# pea – ATP-dependent RNA helicase DHX8 in Drosophila melanogaster [A1Z9L3]

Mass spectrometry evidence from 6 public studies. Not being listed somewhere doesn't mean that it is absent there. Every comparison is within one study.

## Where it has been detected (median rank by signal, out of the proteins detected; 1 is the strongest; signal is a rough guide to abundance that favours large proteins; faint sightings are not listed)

* S2R+ cells [rank 1200 of 4200 (1 study)]
* preblastoderm embryo extract [rank 1600 of 2500 (1 study)]
* prepupa [rank 3400 of 6900 (1 study)]
* larva [rank 2900 of 5000 (1 study)]

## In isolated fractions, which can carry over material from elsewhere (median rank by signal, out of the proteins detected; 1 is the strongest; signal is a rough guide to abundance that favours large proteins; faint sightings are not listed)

* embryo, nucleus [rank 660 of 3600 (1 study)]

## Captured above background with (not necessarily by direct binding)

* UV crosslinked vs non-crosslinked, in oligo-dT polyA+ RNA pull-downs from Drosophila S2 cells: 18-fold (n=3)
* formaldehyde crosslinked vs non-crosslinked, in oligo-dT polyA+ RNA pull-downs from Drosophila S2 cells: 11-fold (n=3)
* poly(I:C) vs poly(C), in nucleic acid affinity pull-downs from lysates of Drosophila melanogaster S2 cells: 2.6-fold (n=4)